# Sh3d21, SH3 domain containing 21, Rattus norvegicus

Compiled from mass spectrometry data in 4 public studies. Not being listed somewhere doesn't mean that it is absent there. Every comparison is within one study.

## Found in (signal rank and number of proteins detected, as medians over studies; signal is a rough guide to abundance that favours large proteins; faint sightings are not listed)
• spermatocytes: #260 of 4300 (1 study)
• spermatids: #310 of 4200 (1 study)
• testis: #1600 of 4400 (2 studies, 1500 to 1700)
• Sertoli cells: #2000 of 4400 (1 study)

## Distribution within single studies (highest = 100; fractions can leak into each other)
• testis 100, lung 2

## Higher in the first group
• 24 h after oleic acid vs before treatment [lung tissue of rats]: 2× (n=3)

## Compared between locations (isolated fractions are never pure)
• testis vs kidney [Rattus norvegicus]: quantified only in testis (n=4)